## Protein content of unstimulated human Jurkat T cells [1-231 of 6470]

Jurkat is a human T-cell leukemia line widely used as a model for T-cell receptor signalling. Here whole-cell lysates of resting, unstimulated Jurkat cells were analysed by label-free data-independent acquisition mass spectrometry. These cells were the baseline for a time course of T-cell activation.

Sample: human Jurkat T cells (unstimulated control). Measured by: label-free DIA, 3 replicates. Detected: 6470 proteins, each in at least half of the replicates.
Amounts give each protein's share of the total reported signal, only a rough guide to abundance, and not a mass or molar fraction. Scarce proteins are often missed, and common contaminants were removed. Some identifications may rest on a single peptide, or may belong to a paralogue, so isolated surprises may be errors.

gene name,accession,protein name,share (%)
H2AX/H2AC21,P16104,Histone H2AX,6.9
H2BC26,Q8N257,Histone H2B type 3-B,6.4
H4C1,P62805,Histone H4,3.5
ACTB,P60709,"Actin, cytoplasmic 1",1.8
GAPDH,P04406,Glyceraldehyde-3-phosphate dehydrogenase,1.5
MIF,P14174,Macrophage migration inhibitory factor,1.4
H3-3A,P84243,Histone H3.3,1.2
HSP90AB1/HSP90AB3P,P08238,Heat shock protein HSP 90-beta,1
LDHA/LDHB,P00338,L-lactate dehydrogenase A chain,0.94
TUBA4A/TUBA1C/TUBA8,P68366,Tubulin alpha-4A chain,0.85
TUBB4A/TUBB/TUBB4B,P04350,Tubulin beta-4A chain,0.85
HSPA5/HSPA8/HSPA1L/…,P11021,Endoplasmic reticulum chaperone BiP,0.75
LDHB,P07195,L-lactate dehydrogenase B chain,0.65
PKM,P14618,Pyruvate kinase PKM,0.63
PTMA,P06454,Prothymosin alpha,0.62
HNRNPA2B1,P22626,Heterogeneous nuclear ribonucleoproteins A2/B1,0.6
PFN1,P07737,Profilin-1,0.58
TUBA1C,Q9BQE3,Tubulin alpha-1C chain,0.56
HNRNPC,P07910,Heterogeneous nuclear ribonucleoproteins C1/C2,0.56
TUBB,P07437,Tubulin beta chain,0.55
YWHAQ/YWHAB/YWHAG/…,P27348,14-3-3 protein theta,0.54
HSPA8,P11142,Heat shock cognate 71 kDa protein,0.54
LCP1,P13796,Plastin-2,0.5
HSP90AA1/HSP90AB1/HSP90AB2P/…,P07900,Heat shock protein HSP 90-alpha,0.48
NME1/NME2,P15531,Nucleoside diphosphate kinase A,0.48
NCL,P19338,Nucleolin,0.42
ENO1,P06733,Alpha-enolase,0.42
PRDX2/PRDX1,P32119,Peroxiredoxin-2,0.4
PRDX1,Q06830,Peroxiredoxin-1,0.35
PPIA,P62937,Peptidyl-prolyl cis-trans isomerase A,0.34
DDX5/DDX17,P17844,Probable ATP-dependent RNA helicase DDX5,0.34
HSPD1,P10809,"60 kDa heat shock protein, mitochondrial",0.32
EEF2/EFTUD2,P13639,Elongation factor 2,0.31
RAN,P62826,GTP-binding nuclear protein Ran,0.31
EZR/MSN/RDX,P15311,Ezrin,0.31
HSPE1,P61604,"10 kDa heat shock protein, mitochondrial",0.3
TMSB4X/TMSB10,P62328,Thymosin beta-4,0.29
HNRNPA1/HNRNPA1L2,P09651,Heterogeneous nuclear ribonucleoprotein A1,0.29
HNRNPD,Q14103,Heterogeneous nuclear ribonucleoprotein D0,0.29
RPL27A,P46776,Large ribosomal subunit protein uL15,0.25
MSN,P26038,Moesin,0.24
SRSF3,P84103,Serine/arginine-rich splicing factor 3,0.24
NME2P1/NME1/NME2,O60361,Putative nucleoside diphosphate kinase,0.24
STMN1/STMN2,P16949,Stathmin,0.23
HNRNPU,Q00839,Heterogeneous nuclear ribonucleoprotein U,0.23
RPS25,P62851,Small ribosomal subunit protein eS25,0.22
HNRNPK,P61978,Heterogeneous nuclear ribonucleoprotein K,0.22
PGK1,P00558,Phosphoglycerate kinase 1,0.22
CFL1,P23528,Cofilin-1,0.21
EEF1A1/EEF1A1P5,P68104,Elongation factor 1-alpha 1,0.2
ALDOA,P04075,Fructose-bisphosphate aldolase A,0.2
CALR,P27797,Calreticulin,0.2
ATP5F1B,P06576,"ATP synthase F(1) complex subunit beta, mitochondrial",0.19
ARHGDIB,P52566,Rho GDP-dissociation inhibitor 2,0.18
PTGES3,Q15185,Prostaglandin E synthase 3,0.18
SRSF4/SRSF5/SRSF6,Q08170,Serine/arginine-rich splicing factor 4,0.18
HNRNPH1/HNRNPF/HNRNPH2,P31943,Heterogeneous nuclear ribonucleoprotein H,0.17
RPS20,P60866,Small ribosomal subunit protein uS10,0.17
H1-4/H1-3/H1-2,P10412,Histone H1.4,0.17
RPS26/RPS26P11,P62854,Small ribosomal subunit protein eS26,0.17
STMN2,Q93045,Stathmin-2,0.16
SFPQ/NONO,P23246,"Splicing factor, proline- and glutamine-rich",0.16
GSTP1,P09211,Glutathione S-transferase P,0.16
CCT8,P50990,T-complex protein 1 subunit theta,0.16
RPSA,P08865,Small ribosomal subunit protein uS2,0.16
NPM1,P06748,Nucleophosmin,0.16
ATP5F1A,P25705,"ATP synthase F(1) complex subunit alpha, mitochondrial",0.16
TRAP1,Q12931,"Heat shock protein 75 kDa, mitochondrial",0.16
CORO1A,P31146,Coronin-1A,0.16
YWHAE,P62258,14-3-3 protein epsilon,0.15
CALM1/CALM2/CALM3,P0DP23,Calmodulin-1,0.15
PCBP3/PCBP1/PCBP2,P57721,Poly(rC)-binding protein 3,0.15
RAC2/RAC3/RAC1,P15153,Ras-related C3 botulinum toxin substrate 2,0.15
RPL30,P62888,Large ribosomal subunit protein eL30,0.15
MDH2,P40926,"Malate dehydrogenase, mitochondrial",0.15
RPS15A,P62244,Small ribosomal subunit protein uS8,0.15
SOD1,P00441,Superoxide dismutase [Cu-Zn],0.15
H1-5,P16401,Histone H1.5,0.14
YWHAZ,P63104,14-3-3 protein zeta/delta,0.14
SLC25A5/SLC25A4/SLC25A6/…,P05141,ADP/ATP translocase 2,0.14
RACK1,P63244,Small ribosomal subunit protein RACK1,0.14
RPL22,P35268,Large ribosomal subunit protein eL22,0.14
TKT,P29401,Transketolase,0.14
CCT3,P49368,T-complex protein 1 subunit gamma,0.14
PSME1,Q06323,Proteasome activator complex subunit 1,0.14
RPS3,P23396,Small ribosomal subunit protein uS3,0.13
HSP90B1,P14625,Endoplasmin,0.13
CCT2,P78371,T-complex protein 1 subunit beta,0.13
TPI1,P60174,Triosephosphate isomerase,0.13
RPL19,P84098,Large ribosomal subunit protein eL19,0.13
KRIT1,O00522,Krev interaction trapped protein 1,0.13
SET,Q01105,Protein SET,0.13
STIP1,P31948,Stress-induced-phosphoprotein 1,0.13
PCBP1,Q15365,Poly(rC)-binding protein 1,0.12
RPS18,P62269,Small ribosomal subunit protein uS13,0.12
LMNB1,P20700,Lamin-B1,0.12
UBE2N,P61088,Ubiquitin-conjugating enzyme E2 N,0.12
H2AC21,Q8IUE6,Histone H2A type 2-B,0.12
PCNA,P12004,Proliferating cell nuclear antigen,0.12
FABP5,Q01469,Fatty acid-binding protein 5,0.12
ADA,P00813,Adenosine deaminase,0.11
BANF1,O75531,Barrier-to-autointegration factor,0.11
TUBAL3/TUBA4A/TUBA1C/…,A6NHL2,Tubulin alpha chain-like 3,0.11
RPS8,P62241,Small ribosomal subunit protein eS8,0.11
PCBP2,Q15366,Poly(rC)-binding protein 2,0.11
TPM3/TPM2/TPM1/…,P06753,Tropomyosin alpha-3 chain,0.11
HNRNPM,P52272,Heterogeneous nuclear ribonucleoprotein M,0.11
SRSF1,Q07955,Serine/arginine-rich splicing factor 1,0.11
RPLP2,P05387,Large ribosomal subunit protein P2,0.11
RPL6,Q02878,Large ribosomal subunit protein eL6,0.11
SUB1,P53999,Activated RNA polymerase II transcriptional coactivator p15,0.11
SNRPD2,P62316,Small nuclear ribonucleoprotein Sm D2,0.11
EEF1G,P26641,Elongation factor 1-gamma,0.11
HNRNPA3,P51991,Heterogeneous nuclear ribonucleoprotein A3,0.11
SRSF2/SRSF8,Q01130,Serine/arginine-rich splicing factor 2,0.11
RPS27/RPS27L,P42677,Small ribosomal subunit protein eS27,0.1
HINT1,P49773,Adenosine 5'-monophosphoramidase HINT1,0.1
PGAM1,P18669,Phosphoglycerate mutase 1,0.1
YWHAG,P61981,14-3-3 protein gamma,0.1
GSTO1,P78417,Glutathione S-transferase omega-1,0.1
EIF4A1/EIF4A2,P60842,Eukaryotic initiation factor 4A-I,0.1
RPS14,P62263,Small ribosomal subunit protein uS11,0.1
RPLP0,P05388,Large ribosomal subunit protein uL10,0.1
TUBB4B,P68371,Tubulin beta-4B chain,0.1
RPS16,P62249,Small ribosomal subunit protein uS9,0.1
PA2G4,Q9UQ80,Proliferation-associated protein 2G4,0.1
PARK7,Q99497,Parkinson disease protein 7,0.1
DDX39A/DDX39B,O00148,ATP-dependent RNA helicase DDX39A,0.1
PSAP,P07602,Prosaposin,0.099
PSMA1,P25786,Proteasome subunit alpha type-1,0.099
H2BC12/H2BC12L/H2BC4/…,O60814,Histone H2B type 1-K,0.099
C1QBP,Q07021,"Complement component 1 Q subcomponent-binding protein, mitochondrial",0.097
XRCC6,P12956,X-ray repair cross-complementing protein 6,0.097
PAICS,P22234,Bifunctional phosphoribosylaminoimidazole carboxylase/phosphoribosylaminoimidazole succinocarboxamide synthetase,0.097
ACP1,P24666,Low molecular weight phosphotyrosine protein phosphatase,0.097
H2AZ1/H2AZ2,P0C0S5,Histone H2A.Z,0.094
HSPA9,P38646,"Stress-70 protein, mitochondrial",0.094
RPL7,P18124,Large ribosomal subunit protein uL30,0.092
CCT7,Q99832,T-complex protein 1 subunit eta,0.092
BCAP31,P51572,B-cell receptor-associated protein 31,0.091
RPS6,P62753,Small ribosomal subunit protein eS6,0.091
RPL12,P30050,Large ribosomal subunit protein uL11,0.09
TXN,P10599,Thioredoxin,0.09
GDI1/GDI2,P31150,Rab GDP dissociation inhibitor alpha,0.09
RPL27,P61353,Large ribosomal subunit protein eL27,0.089
PGD,P52209,"6-phosphogluconate dehydrogenase, decarboxylating",0.088
MYL12B/MYL12A,O14950,Myosin regulatory light chain 12B,0.088
NASP,P49321,Nuclear autoantigenic sperm protein,0.088
XRCC5,P13010,X-ray repair cross-complementing protein 5,0.087
RPS4X,P62701,"Small ribosomal subunit protein eS4, X isoform",0.087
RPL8,P62917,Large ribosomal subunit protein uL2,0.086
PDIA3,P30101,Protein disulfide-isomerase A3,0.086
PSMA6,P60900,Proteasome subunit alpha type-6,0.086
TCP1,P17987,T-complex protein 1 subunit alpha,0.085
ANP32A,P39687,Acidic leucine-rich nuclear phosphoprotein 32 family member A,0.085
RPL13,P26373,Large ribosomal subunit protein eL13,0.085
FEN1,P39748,Flap endonuclease 1,0.084
CCT6A,P40227,T-complex protein 1 subunit zeta,0.083
RPL23A,P62750,Large ribosomal subunit protein uL23,0.083
YBX1,P67809,Y-box-binding protein 1,0.083
RPL3,P39023,Large ribosomal subunit protein uL3,0.082
HMGB1P1/HMGB1/SP100,B2RPK0,High mobility group protein B1-like 1,0.081
RPL36A/RPL36AL,P83881,Large ribosomal subunit protein eL42,0.081
IDH1/IDH2,O75874,Isocitrate dehydrogenase [NADP] cytoplasmic,0.081
ELAVL1,Q15717,ELAV-like protein 1,0.081
SNRPGP15/SNRPG,A8MWD9,Putative small nuclear ribonucleoprotein G-like protein 15,0.08
PRDX5,P30044,"Peroxiredoxin-5, mitochondrial",0.08
PML,P29590,Protein PML,0.08
RPL4,P36578,Large ribosomal subunit protein uL4,0.079
HNRNPDL/HNRNPAB,O14979,Heterogeneous nuclear ribonucleoprotein D-like,0.079
HNRNPH3/HNRNPH1/HNRNPH2,P31942,Heterogeneous nuclear ribonucleoprotein H3,0.079
TPM2/TPM4,P07951,Tropomyosin beta chain,0.078
WDR1,O75083,WD repeat-containing protein 1,0.078
EIF5A,P63241,Eukaryotic translation initiation factor 5A-1,0.078
CCT5,P48643,T-complex protein 1 subunit epsilon,0.078
RTN4,Q9NQC3,Reticulon-4,0.077
SUMO3/SUMO2,P55854,Small ubiquitin-related modifier 3,0.077
SNRPD3,P62318,Small nuclear ribonucleoprotein Sm D3,0.077
ACAT2,Q9BWD1,"Acetyl-CoA acetyltransferase, cytosolic",0.077
GPI,P06744,Glucose-6-phosphate isomerase,0.076
RPS12,P25398,Small ribosomal subunit protein eS12,0.076
MYL6B/MYL6,P14649,Myosin light chain 6B,0.076
CCT4,P50991,T-complex protein 1 subunit delta,0.076
RHOC/RHOA,P08134,Rho-related GTP-binding protein RhoC,0.075
UBA1,P22314,Ubiquitin-like modifier-activating enzyme 1,0.075
CD99,P14209,CD99 antigen,0.075
MYH9,P35579,Myosin-9,0.074
IMPDH2,P12268,Inosine-5'-monophosphate dehydrogenase 2,0.074
SLC25A3,Q00325,Solute carrier family 25 member 3,0.074
CLTC,Q00610,Clathrin heavy chain 1,0.074
RPS21,P63220,Small ribosomal subunit protein eS21,0.073
RPS5,P46782,Small ribosomal subunit protein uS7,0.073
MACROH2A1,O75367,Core histone macro-H2A.1,0.073
RPS3A,P61247,Small ribosomal subunit protein eS1,0.073
TUFM,P49411,"Elongation factor Tu, mitochondrial",0.073
CROCC2/STMN1/STMN2/…,H7BZ55,Ciliary rootlet coiled-coil protein 2,0.072
MYL6,P60660,Myosin light polypeptide 6,0.072
ILF2,Q12905,Interleukin enhancer-binding factor 2,0.072
U2AF1,Q01081,Splicing factor U2AF 35 kDa subunit,0.072
ATP5MG,O75964,"ATP synthase F(0) complex subunit g, mitochondrial",0.072
RPL10,P27635,Large ribosomal subunit protein uL16,0.071
RAB11B,Q15907,Ras-related protein Rab-11B,0.071
RPL29,P47914,Large ribosomal subunit protein eL29,0.07
PABPC1/PABPC3,P11940,Polyadenylate-binding protein 1,0.07
RPL15,P61313,Large ribosomal subunit protein eL15,0.07
RPL18,Q07020,Large ribosomal subunit protein eL18,0.07
ILF3,Q12906,Interleukin enhancer-binding factor 3,0.069
HAS1,Q92839,Hyaluronan synthase 1,0.069
TMEM109,Q9BVC6,Voltage-gated monoatomic cation channel TMEM109,0.069
PRDX6,P30041,Peroxiredoxin-6,0.069
RAP1B/RAP1A,P61224,Ras-related protein Rap-1b,0.069
RPL26/RPL26L1,P61254,Large ribosomal subunit protein uL24,0.069
DHX9,Q08211,ATP-dependent RNA helicase A,0.069
VDAC1,P21796,Non-selective voltage-gated ion channel VDAC1,0.068
RAB3D/RAB3A/RAB4A/…,O95716,Ras-related protein Rab-3D,0.067
CACYBP,Q9HB71,Calcyclin-binding protein,0.066
VIM,P08670,Vimentin,0.066
FUS,P35637,RNA-binding protein FUS,0.066
VCP,P55072,Transitional endoplasmic reticulum ATPase,0.065
RBMX/RBMXL1,P38159,"RNA-binding motif protein, X chromosome",0.065
XPO1,O14980,Exportin-1,0.065
RPS9,P46781,Small ribosomal subunit protein uS4,0.065
FKBP1A,P62942,Peptidyl-prolyl cis-trans isomerase FKBP1A,0.064
PAFAH1B3,Q15102,Platelet-activating factor acetylhydrolase IB subunit alpha1,0.064
FUBP1/FUBP3,Q96AE4,Far upstream element-binding protein 1,0.064
TAGLN2,P37802,Transgelin-2,0.064
VDAC2,P45880,Non-selective voltage-gated ion channel VDAC2,0.063
PHGDH,O43175,D-3-phosphoglycerate dehydrogenase,0.063
NUDC,Q9Y266,Nuclear migration protein nudC,0.063
LMNA/LMNB1/LMNB2,P02545,Prelamin-A/C,0.063
RALY,Q9UKM9,RNA-binding protein Raly,0.063

Histones, actin, tubulins, HSP90 and glycolytic enzymes such as GAPDH, LDHA, PKM and enolase top the list, as expected for a fast-growing lymphoid line that relies on glycolysis. Leukocyte proteins such as plastin-2 (LCP1) and moesin also rank high. Several histone and tubulin entries are shared between close paralogues, so the exact isoform cannot be assigned.